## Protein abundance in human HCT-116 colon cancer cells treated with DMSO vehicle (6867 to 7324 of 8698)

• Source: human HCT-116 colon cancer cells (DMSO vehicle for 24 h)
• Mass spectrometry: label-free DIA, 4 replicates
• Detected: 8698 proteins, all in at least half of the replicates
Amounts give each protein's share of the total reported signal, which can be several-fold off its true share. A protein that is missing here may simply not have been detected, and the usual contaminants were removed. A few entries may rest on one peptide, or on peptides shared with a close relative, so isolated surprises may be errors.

| rank | gene | share (ppm) | seen in |
| --- | --- | --- | --- |
| 6867 | RFTN1 | 3.8 | 4/4 |
| 6868 | SLC25A20 | 3.8 | 4/4 |
| 6869 | FGD4 | 3.8 | 4/4 |
| 6870 | NTAN1 | 3.8 | 4/4 |
| 6871 | ITPKC | 3.8 | 4/4 |
| 6872 | WWTR1 | 3.8 | 4/4 |
| 6873 | CDR2 | 3.8 | 4/4 |
| 6874 | KLHDC3 | 3.8 | 4/4 |
| 6875 | AZI2 | 3.8 | 4/4 |
| 6876 | SH3BP5L | 3.8 | 4/4 |
| 6877 | VCF1 | 3.8 | 4/4 |
| 6878 | DAB2 | 3.8 | 4/4 |
| 6879 | SDC4 | 3.8 | 4/4 |
| 6880 | CHPF2 | 3.8 | 4/4 |
| 6881 | SIRPA/SIRPB1 | 3.8 | 4/4 |
| 6882 | HTT | 3.8 | 4/4 |
| 6883 | RSPRY1 | 3.8 | 4/4 |
| 6884 | C1orf43 | 3.8 | 4/4 |
| 6885 | C15orf61 | 3.8 | 4/4 |
| 6886 | ZNF280B | 3.8 | 4/4 |
| 6887 | NFIL3 | 3.8 | 4/4 |
| 6888 | SASH1 | 3.8 | 4/4 |
| 6889 | ABL2 | 3.8 | 4/4 |
| 6890 | NR1H2 | 3.8 | 4/4 |
| 6891 | PROSER1 | 3.8 | 4/4 |
| 6892 | PIK3CA | 3.8 | 4/4 |
| 6893 | FBRSL1 | 3.8 | 4/4 |
| 6894 | ZNF618 | 3.8 | 4/4 |
| 6895 | SIX4 | 3.8 | 4/4 |
| 6896 | MFHAS1 | 3.8 | 4/4 |
| 6897 | PLSCR1 | 3.8 | 4/4 |
| 6898 | ZNF816 | 3.8 | 4/4 |
| 6899 | TMED3 | 3.8 | 4/4 |
| 6900 | APOE | 3.8 | 4/4 |
| 6901 | CAMK1D | 3.8 | 4/4 |
| 6902 | VWA5A | 3.8 | 4/4 |
| 6903 | RFX2/RFX3 | 3.8 | 4/4 |
| 6904 | SLC35A3 | 3.8 | 4/4 |
| 6905 | GTF3A | 3.8 | 4/4 |
| 6906 | CFAP418 | 3.8 | 4/4 |
| 6907 | MCUR1 | 3.8 | 4/4 |
| 6908 | COQ10B | 3.8 | 4/4 |
| 6909 | PCGF2 | 3.8 | 4/4 |
| 6910 | CHD6 | 3.8 | 4/4 |
| 6911 | MTF2 | 3.8 | 4/4 |
| 6912 | SPOP | 3.8 | 4/4 |
| 6913 | PRRX2 | 3.8 | 4/4 |
| 6914 | ABHD5 | 3.8 | 4/4 |
| 6915 | TMEM69 | 3.8 | 4/4 |
| 6916 | SLC1A3 | 3.7 | 4/4 |
| 6917 | CDK10 | 3.7 | 4/4 |
| 6918 | SNAPC2 | 3.7 | 4/4 |
| 6919 | NDFIP1 | 3.7 | 4/4 |
| 6920 | AAMDC | 3.7 | 4/4 |
| 6921 | TCF3 | 3.7 | 4/4 |
| 6922 | HASPIN | 3.7 | 4/4 |
| 6923 | MICB | 3.7 | 4/4 |
| 6924 | NPHP4 | 3.7 | 4/4 |
| 6925 | TRDMT1 | 3.7 | 4/4 |
| 6926 | SIRT2 | 3.7 | 4/4 |
| 6927 | MTMR10 | 3.7 | 4/4 |
| 6928 | FBXW2 | 3.7 | 4/4 |
| 6929 | FBXL15 | 3.7 | 4/4 |
| 6930 | PHYH | 3.7 | 4/4 |
| 6931 | NOVA2 | 3.7 | 3/4 |
| 6932 | PABIR1 | 3.7 | 4/4 |
| 6933 | CCT6B | 3.7 | 2/4 |
| 6934 | SHROOM2 | 3.7 | 4/4 |
| 6935 | PAN2 | 3.7 | 4/4 |
| 6936 | SCAP | 3.7 | 4/4 |
| 6937 | SEC62 | 3.7 | 4/4 |
| 6938 | ALKBH8 | 3.7 | 4/4 |
| 6939 | GDPGP1 | 3.7 | 4/4 |
| 6940 | FBXL20 | 3.7 | 4/4 |
| 6941 | GPATCH2L | 3.7 | 4/4 |
| 6942 | OSBP2 | 3.7 | 4/4 |
| 6943 | SUSD2 | 3.7 | 4/4 |
| 6944 | NDUFAF6 | 3.7 | 4/4 |
| 6945 | TTC12 | 3.7 | 4/4 |
| 6946 | YOD1 | 3.6 | 4/4 |
| 6947 | CYP24A1 | 3.6 | 4/4 |
| 6948 | ADCY3 | 3.6 | 4/4 |
| 6949 | TPK1 | 3.6 | 4/4 |
| 6950 | CRAMP1 | 3.6 | 4/4 |
| 6951 | CENPP | 3.6 | 4/4 |
| 6952 | ANKRD49 | 3.6 | 4/4 |
| 6953 | JCAD | 3.6 | 4/4 |
| 6954 | EFCAB14 | 3.6 | 4/4 |
| 6955 | TP53I11 | 3.6 | 4/4 |
| 6956 | TIGD2 | 3.6 | 4/4 |
| 6957 | TAF1C | 3.6 | 4/4 |
| 6958 | KLF5 | 3.6 | 4/4 |
| 6959 | PIBF1 | 3.6 | 4/4 |
| 6960 | UBOX5 | 3.6 | 4/4 |
| 6961 | HPSE | 3.6 | 4/4 |
| 6962 | VCPKMT | 3.6 | 4/4 |
| 6963 | EPHA1 | 3.6 | 4/4 |
| 6964 | SEMA6B | 3.6 | 4/4 |
| 6965 | RASSF2 | 3.6 | 4/4 |
| 6966 | TMEM104 | 3.6 | 4/4 |
| 6967 | GID4 | 3.6 | 4/4 |
| 6968 | IFT52 | 3.6 | 4/4 |
| 6969 | TENT2 | 3.6 | 4/4 |
| 6970 | ZNF195 | 3.6 | 4/4 |
| 6971 | PAIP2B | 3.6 | 4/4 |
| 6972 | GPC4 | 3.6 | 4/4 |
| 6973 | BICRA | 3.6 | 4/4 |
| 6974 | WDR24 | 3.6 | 4/4 |
| 6975 | PPP1R12C | 3.6 | 4/4 |
| 6976 | ABHD17A | 3.6 | 4/4 |
| 6977 | CHCHD7 | 3.6 | 4/4 |
| 6978 | SSH2 | 3.6 | 4/4 |
| 6979 | ACSF2 | 3.6 | 4/4 |
| 6980 | NFE2L3 | 3.6 | 4/4 |
| 6981 | SLC5A3 | 3.6 | 4/4 |
| 6982 | ALG3 | 3.6 | 4/4 |
| 6983 | CLDN3 | 3.6 | 4/4 |
| 6984 | RPL36AL | 3.6 | 4/4 |
| 6985 | ATP11B | 3.6 | 4/4 |
| 6986 | NCOA2 | 3.6 | 4/4 |
| 6987 | DPYSL4 | 3.6 | 4/4 |
| 6988 | ZMAT5 | 3.6 | 4/4 |
| 6989 | TRIM37 | 3.6 | 4/4 |
| 6990 | MIGA2 | 3.6 | 4/4 |
| 6991 | MTERF1 | 3.6 | 4/4 |
| 6992 | CIC | 3.6 | 4/4 |
| 6993 | SENP5 | 3.5 | 4/4 |
| 6994 | CLIC3 | 3.5 | 4/4 |
| 6995 | C9orf40 | 3.5 | 4/4 |
| 6996 | LZTR1 | 3.5 | 4/4 |
| 6997 | IRS2 | 3.5 | 4/4 |
| 6998 | ZNF512B | 3.5 | 4/4 |
| 6999 | CAMKK2 | 3.5 | 4/4 |
| 7000 | DNAJC5 | 3.5 | 4/4 |
| 7001 | MCM8 | 3.5 | 4/4 |
| 7002 | LAMB2 | 3.5 | 4/4 |
| 7003 | ATF6 | 3.5 | 4/4 |
| 7004 | TMEM129 | 3.5 | 4/4 |
| 7005 | OMA1 | 3.5 | 4/4 |
| 7006 | CLN8 | 3.5 | 3/4 |
| 7007 | SNX24 | 3.5 | 4/4 |
| 7008 | RILPL1 | 3.5 | 4/4 |
| 7009 | LMF2 | 3.5 | 4/4 |
| 7010 | GSTCD | 3.5 | 4/4 |
| 7011 | TMEM87B | 3.5 | 4/4 |
| 7012 | ZNF597 | 3.5 | 4/4 |
| 7013 | BMP1 | 3.5 | 4/4 |
| 7014 | ANAPC13 | 3.5 | 4/4 |
| 7015 | WDFY2 | 3.5 | 4/4 |
| 7016 | ELF2 | 3.5 | 4/4 |
| 7017 | NECTIN1 | 3.5 | 4/4 |
| 7018 | ITGB3BP | 3.5 | 4/4 |
| 7019 | CPE | 3.5 | 4/4 |
| 7020 | WDR37 | 3.5 | 4/4 |
| 7021 | HEXIM2 | 3.5 | 4/4 |
| 7022 | FN3K | 3.5 | 4/4 |
| 7023 | AIF1L | 3.5 | 4/4 |
| 7024 | RPP14 | 3.5 | 4/4 |
| 7025 | TEN1 | 3.5 | 4/4 |
| 7026 | ZNF595 | 3.5 | 4/4 |
| 7027 | KPTN | 3.5 | 4/4 |
| 7028 | SNX16 | 3.5 | 4/4 |
| 7029 | MARF1 | 3.5 | 4/4 |
| 7030 | CASP4 | 3.4 | 4/4 |
| 7031 | AREL1 | 3.4 | 4/4 |
| 7032 | AMOTL1 | 3.4 | 4/4 |
| 7033 | CERS5 | 3.4 | 4/4 |
| 7034 | PRXL2C | 3.4 | 4/4 |
| 7035 | INPP1 | 3.4 | 4/4 |
| 7036 | TMEM184A | 3.4 | 4/4 |
| 7037 | EPB41L5 | 3.4 | 4/4 |
| 7038 | MARVELD1 | 3.4 | 4/4 |
| 7039 | TRAPPC13 | 3.4 | 4/4 |
| 7040 | IFT122 | 3.4 | 4/4 |
| 7041 | BARD1 | 3.4 | 4/4 |
| 7042 | TFAP2A | 3.4 | 4/4 |
| 7043 | OSBPL7 | 3.4 | 4/4 |
| 7044 | BECN1 | 3.4 | 4/4 |
| 7045 | GMCL1 | 3.4 | 4/4 |
| 7046 | CBARP | 3.4 | 4/4 |
| 7047 | MIER3 | 3.4 | 4/4 |
| 7048 | VPS13D | 3.4 | 4/4 |
| 7049 | GRB10 | 3.4 | 4/4 |
| 7050 | TSC1 | 3.4 | 4/4 |
| 7051 | LINGO1 | 3.4 | 4/4 |
| 7052 | CD33 | 3.4 | 4/4 |
| 7053 | L1CAM | 3.4 | 4/4 |
| 7054 | PHYKPL | 3.4 | 4/4 |
| 7055 | RAB3IP | 3.4 | 4/4 |
| 7056 | TACSTD2 | 3.4 | 4/4 |
| 7057 | CAPN15 | 3.4 | 4/4 |
| 7058 | ZHX1 | 3.4 | 4/4 |
| 7059 | JARID2 | 3.4 | 4/4 |
| 7060 | TK2 | 3.4 | 4/4 |
| 7061 | ZFP36L1 | 3.4 | 4/4 |
| 7062 | UHMK1 | 3.4 | 4/4 |
| 7063 | PERP | 3.4 | 4/4 |
| 7064 | CEP250 | 3.4 | 4/4 |
| 7065 | ZMYND11 | 3.4 | 4/4 |
| 7066 | TRAF3IP1 | 3.4 | 4/4 |
| 7067 | BCAP29 | 3.4 | 4/4 |
| 7068 | CEP44 | 3.4 | 4/4 |
| 7069 | B4GALNT1 | 3.4 | 4/4 |
| 7070 | DPP4 | 3.4 | 4/4 |
| 7071 | FSD1 | 3.4 | 4/4 |
| 7072 | APAF1 | 3.4 | 4/4 |
| 7073 | RGS19 | 3.4 | 4/4 |
| 7074 | ZNHIT1 | 3.4 | 4/4 |
| 7075 | MEX3D | 3.4 | 4/4 |
| 7076 | GPR108 | 3.4 | 4/4 |
| 7077 | GPATCH11 | 3.4 | 4/4 |
| 7078 | N4BP2L2 | 3.4 | 4/4 |
| 7079 | CCNE1 | 3.4 | 4/4 |
| 7080 | GPBP1L1 | 3.3 | 4/4 |
| 7081 | SELENOK | 3.3 | 4/4 |
| 7082 | SIRPB1 | 3.3 | 4/4 |
| 7083 | ARMC5 | 3.3 | 4/4 |
| 7084 | FAM117B | 3.3 | 4/4 |
| 7085 | BRMS1L | 3.3 | 4/4 |
| 7086 | CENPH | 3.3 | 4/4 |
| 7087 | PCGF3 | 3.3 | 4/4 |
| 7088 | KCNK6 | 3.3 | 4/4 |
| 7089 | DNAJC24 | 3.3 | 4/4 |
| 7090 | CCNYL1/CCNY | 3.3 | 4/4 |
| 7091 | OASL | 3.3 | 4/4 |
| 7092 | CRELD1 | 3.3 | 3/4 |
| 7093 | ABITRAM | 3.3 | 4/4 |
| 7094 | ADGRA3 | 3.3 | 4/4 |
| 7095 | CAMLG | 3.3 | 4/4 |
| 7096 | ICA1 | 3.3 | 4/4 |
| 7097 | SARDH | 3.3 | 4/4 |
| 7098 | ZNF362/ZNF384 | 3.3 | 4/4 |
| 7099 | UMAD1 | 3.3 | 4/4 |
| 7100 | ASPM | 3.3 | 4/4 |
| 7101 | RGPD5 | 3.3 | 4/4 |
| 7102 | TCIRG1 | 3.3 | 4/4 |
| 7103 | CRLS1 | 3.3 | 3/4 |
| 7104 | IFT70A | 3.3 | 4/4 |
| 7105 | MAP3K1 | 3.3 | 4/4 |
| 7106 | CHSY1 | 3.3 | 4/4 |
| 7107 | SLC9A1 | 3.3 | 4/4 |
| 7108 | MTRF1 | 3.3 | 4/4 |
| 7109 | IPPK | 3.3 | 4/4 |
| 7110 | SUV39H1 | 3.3 | 4/4 |
| 7111 | PPP1R16A | 3.3 | 4/4 |
| 7112 | VANGL2 | 3.3 | 4/4 |
| 7113 | MAPKAP1 | 3.3 | 4/4 |
| 7114 | S100A3 | 3.3 | 4/4 |
| 7115 | PCBD2 | 3.3 | 4/4 |
| 7116 | ROGDI | 3.3 | 4/4 |
| 7117 | ARFGEF3 | 3.3 | 4/4 |
| 7118 | TSPAN5 | 3.3 | 4/4 |
| 7119 | MINDY4 | 3.3 | 4/4 |
| 7120 | NIPA2 | 3.3 | 4/4 |
| 7121 | WDR20 | 3.3 | 4/4 |
| 7122 | YJU2B | 3.3 | 4/4 |
| 7123 | SPRED2 | 3.3 | 4/4 |
| 7124 | IFT46 | 3.3 | 4/4 |
| 7125 | GPRC5B | 3.3 | 4/4 |
| 7126 | PRPF40B | 3.3 | 4/4 |
| 7127 | PEX13 | 3.2 | 4/4 |
| 7128 | FKRP | 3.2 | 4/4 |
| 7129 | PTPN18 | 3.2 | 4/4 |
| 7130 | STEAP2 | 3.2 | 4/4 |
| 7131 | ID3 | 3.2 | 4/4 |
| 7132 | ODF2 | 3.2 | 4/4 |
| 7133 | TRIM36 | 3.2 | 4/4 |
| 7134 | TMCC3 | 3.2 | 4/4 |
| 7135 | GUCY1B1 | 3.2 | 4/4 |
| 7136 | PLA2G15 | 3.2 | 4/4 |
| 7137 | EEPD1 | 3.2 | 4/4 |
| 7138 | ZNF664 | 3.2 | 4/4 |
| 7139 | POT1 | 3.2 | 4/4 |
| 7140 | ZHX3 | 3.2 | 4/4 |
| 7141 | KAZN | 3.2 | 4/4 |
| 7142 | EFCAB7 | 3.2 | 4/4 |
| 7143 | ZNF217 | 3.2 | 4/4 |
| 7144 | SLC35A1 | 3.2 | 4/4 |
| 7145 | PADI2 | 3.2 | 4/4 |
| 7146 | FAM193B | 3.2 | 4/4 |
| 7147 | AMMECR1L | 3.2 | 4/4 |
| 7148 | PPIP5K1 | 3.2 | 4/4 |
| 7149 | RCOR2 | 3.2 | 4/4 |
| 7150 | MIGA1 | 3.2 | 4/4 |
| 7151 | BBS7 | 3.2 | 4/4 |
| 7152 | RAB6D/RAB6C | 3.2 | 4/4 |
| 7153 | ZNF483 | 3.2 | 3/4 |
| 7154 | TTC7B | 3.2 | 4/4 |
| 7155 | RIC1 | 3.2 | 4/4 |
| 7156 | TRIM2 | 3.2 | 4/4 |
| 7157 | MAP3K3/MAP3K2 | 3.2 | 4/4 |
| 7158 | UBXN8 | 3.2 | 4/4 |
| 7159 | ZNF444 | 3.2 | 4/4 |
| 7160 | ASAP2 | 3.2 | 4/4 |
| 7161 | JTB | 3.2 | 4/4 |
| 7162 | MAP3K21 | 3.2 | 4/4 |
| 7163 | MLXIP | 3.2 | 4/4 |
| 7164 | NEIL1 | 3.2 | 4/4 |
| 7165 | SNAPC3 | 3.2 | 4/4 |
| 7166 | ARL13B | 3.2 | 4/4 |
| 7167 | SMYD4 | 3.2 | 4/4 |
| 7168 | SLC25A17 | 3.2 | 4/4 |
| 7169 | RLIM | 3.2 | 4/4 |
| 7170 | TTC13 | 3.2 | 4/4 |
| 7171 | DYNLT3 | 3.2 | 4/4 |
| 7172 | CLK1/CLK4 | 3.2 | 4/4 |
| 7173 | FAM110C | 3.1 | 4/4 |
| 7174 | TMLHE | 3.1 | 4/4 |
| 7175 | CENPI | 3.1 | 4/4 |
| 7176 | CALHM2 | 3.1 | 4/4 |
| 7177 | AGPAT4 | 3.1 | 4/4 |
| 7178 | SEMA4C | 3.1 | 4/4 |
| 7179 | TYSND1 | 3.1 | 4/4 |
| 7180 | FIZ1 | 3.1 | 4/4 |
| 7181 | CXXC5 | 3.1 | 4/4 |
| 7182 | DNMT3B | 3.1 | 4/4 |
| 7183 | DCAF10 | 3.1 | 4/4 |
| 7184 | RNF8 | 3.1 | 4/4 |
| 7185 | TXNDC11 | 3.1 | 4/4 |
| 7186 | ICAM5 | 3.1 | 4/4 |
| 7187 | CD99 | 3.1 | 4/4 |
| 7188 | CEP78 | 3.1 | 4/4 |
| 7189 | TMEM131L | 3.1 | 4/4 |
| 7190 | MAGI3 | 3.1 | 4/4 |
| 7191 | NFIB/NFIA | 3.1 | 4/4 |
| 7192 | EMP3 | 3.1 | 4/4 |
| 7193 | IFT172 | 3.1 | 4/4 |
| 7194 | MTBP | 3.1 | 4/4 |
| 7195 | VWA5B2 | 3.1 | 4/4 |
| 7196 | ATP11A | 3.1 | 4/4 |
| 7197 | SESTD1 | 3.1 | 4/4 |
| 7198 | BCAS4 | 3.1 | 4/4 |
| 7199 | MAP3K5 | 3.1 | 4/4 |
| 7200 | JMJD7 | 3.1 | 4/4 |
| 7201 | TTC33 | 3.1 | 4/4 |
| 7202 | MGAT4B | 3.1 | 4/4 |
| 7203 | ZNF692 | 3.1 | 4/4 |
| 7204 | JADE2 | 3.1 | 4/4 |
| 7205 | FAM110A | 3.1 | 4/4 |
| 7206 | MARVELD2 | 3.1 | 4/4 |
| 7207 | HDAC8 | 3.1 | 4/4 |
| 7208 | EME1 | 3.1 | 4/4 |
| 7209 | ANKH | 3.1 | 4/4 |
| 7210 | GNB5 | 3.1 | 4/4 |
| 7211 | PAQR7 | 3.1 | 4/4 |
| 7212 | NIN/RRBP1 | 3.1 | 4/4 |
| 7213 | PDE4DIP | 3.1 | 4/4 |
| 7214 | TBC1D14 | 3.1 | 4/4 |
| 7215 | SLC25A52/SLC25A51 | 3.1 | 4/4 |
| 7216 | DNM1/DNM3 | 3.1 | 4/4 |
| 7217 | MBLAC1 | 3.1 | 4/4 |
| 7218 | WDR17 | 3.1 | 4/4 |
| 7219 | NHS | 3.1 | 4/4 |
| 7220 | HOXA7 | 3.1 | 3/4 |
| 7221 | TMEM41B | 3.1 | 4/4 |
| 7222 | GATA6 | 3.1 | 4/4 |
| 7223 | KDM4B | 3.1 | 4/4 |
| 7224 | AADAT | 3 | 4/4 |
| 7225 | IP6K2 | 3 | 4/4 |
| 7226 | ITFG1 | 3 | 4/4 |
| 7227 | RGS3 | 3 | 4/4 |
| 7228 | STRIP2 | 3 | 4/4 |
| 7229 | INPP4B | 3 | 4/4 |
| 7230 | B3GLCT | 3 | 4/4 |
| 7231 | MVB12B | 3 | 4/4 |
| 7232 | PDP2 | 3 | 4/4 |
| 7233 | PRMT9 | 3 | 4/4 |
| 7234 | PLSCR3 | 3 | 4/4 |
| 7235 | MIB2 | 3 | 4/4 |
| 7236 | CRYBG2 | 3 | 4/4 |
| 7237 | MMP14 | 3 | 4/4 |
| 7238 | CWF19L2 | 3 | 4/4 |
| 7239 | TXNRD3 | 3 | 4/4 |
| 7240 | MASTL | 3 | 4/4 |
| 7241 | RAB26 | 3 | 4/4 |
| 7242 | METTL9 | 3 | 4/4 |
| 7243 | ACBD7 | 3 | 4/4 |
| 7244 | TOPORS | 3 | 4/4 |
| 7245 | ZNF740 | 3 | 4/4 |
| 7246 | PRKAG2 | 3 | 4/4 |
| 7247 | PROSER3 | 3 | 4/4 |
| 7248 | MTMR12 | 3 | 4/4 |
| 7249 | HMGXB4 | 3 | 4/4 |
| 7250 | OC90 | 3 | 3/4 |
| 7251 | KIAA0040 | 3 | 4/4 |
| 7252 | CCNQ | 3 | 4/4 |
| 7253 | TNRC18 | 3 | 4/4 |
| 7254 | TIMM10B | 3 | 4/4 |
| 7255 | TMEM161B | 3 | 4/4 |
| 7256 | DNMT3A | 3 | 4/4 |
| 7257 | MAST3 | 3 | 4/4 |
| 7258 | WWP1 | 3 | 4/4 |
| 7259 | CPTP | 3 | 4/4 |
| 7260 | ATG4D | 3 | 4/4 |
| 7261 | GARRE1 | 3 | 4/4 |
| 7262 | WNK2 | 3 | 4/4 |
| 7263 | C2CD4C | 3 | 4/4 |
| 7264 | NCOA7 | 3 | 4/4 |
| 7265 | FBXO4 | 3 | 4/4 |
| 7266 | IFT80 | 3 | 4/4 |
| 7267 | ARHGAP45 | 3 | 4/4 |
| 7268 | CRAT | 3 | 4/4 |
| 7269 | ZSCAN25 | 3 | 4/4 |
| 7270 | FANCC | 2.9 | 4/4 |
| 7271 | BLTP2 | 2.9 | 4/4 |
| 7272 | FXYD3 | 2.9 | 4/4 |
| 7273 | ZNF503 | 2.9 | 4/4 |
| 7274 | STARD3 | 2.9 | 4/4 |
| 7275 | GRK5/GRK6 | 2.9 | 4/4 |
| 7276 | ARHGEF17 | 2.9 | 4/4 |
| 7277 | PRKAR1B | 2.9 | 4/4 |
| 7278 | WDR35 | 2.9 | 4/4 |
| 7279 | NAA40 | 2.9 | 4/4 |
| 7280 | SNX15 | 2.9 | 4/4 |
| 7281 | AGGF1 | 2.9 | 4/4 |
| 7282 | GLCCI1 | 2.9 | 4/4 |
| 7283 | HS6ST2 | 2.9 | 4/4 |
| 7284 | LRRC8B | 2.9 | 4/4 |
| 7285 | PPP2R3A | 2.9 | 4/4 |
| 7286 | ITPKB | 2.9 | 3/4 |
| 7287 | PLEKHN1 | 2.9 | 4/4 |
| 7288 | LRRC14 | 2.9 | 4/4 |
| 7289 | EPC1 | 2.9 | 4/4 |
| 7290 | KLHL15 | 2.9 | 4/4 |
| 7291 | BSPRY | 2.9 | 4/4 |
| 7292 | ILRUN | 2.9 | 4/4 |
| 7293 | ETV6 | 2.9 | 4/4 |
| 7294 | NR3C1 | 2.9 | 4/4 |
| 7295 | EIF2AK1 | 2.9 | 4/4 |
| 7296 | SLC35F2 | 2.9 | 4/4 |
| 7297 | RFFL | 2.9 | 4/4 |
| 7298 | TMT1A | 2.9 | 4/4 |
| 7299 | CFAP97 | 2.9 | 4/4 |
| 7300 | SEC14L1 | 2.9 | 4/4 |
| 7301 | PIEZO1 | 2.9 | 4/4 |
| 7302 | CCNE2/CCNE1 | 2.9 | 4/4 |
| 7303 | HDAC4 | 2.9 | 4/4 |
| 7304 | BLNK | 2.9 | 4/4 |
| 7305 | ABHD13 | 2.9 | 4/4 |
| 7306 | BACH1 | 2.9 | 4/4 |
| 7307 | CHKB | 2.9 | 4/4 |
| 7308 | MTMR4 | 2.9 | 4/4 |
| 7309 | FBXL3 | 2.9 | 3/4 |
| 7310 | TFPT | 2.9 | 4/4 |
| 7311 | TECPR1 | 2.9 | 4/4 |
| 7312 | ANKRD44 | 2.9 | 4/4 |
| 7313 | CEP350 | 2.9 | 4/4 |
| 7314 | TUBA3C/TUBA3D | 2.9 | 4/4 |
| 7315 | GALNT14 | 2.9 | 4/4 |
| 7316 | BMPR1A | 2.9 | 4/4 |
| 7317 | CENPM | 2.9 | 4/4 |
| 7318 | TLK1 | 2.8 | 4/4 |
| 7319 | THEMIS2 | 2.8 | 4/4 |
| 7320 | SEPTIN5 | 2.8 | 4/4 |
| 7321 | THTPA | 2.8 | 4/4 |
| 7322 | KCTD15 | 2.8 | 4/4 |
| 7323 | KLF13 | 2.8 | 4/4 |
| 7324 | COQ4 | 2.8 | 4/4 |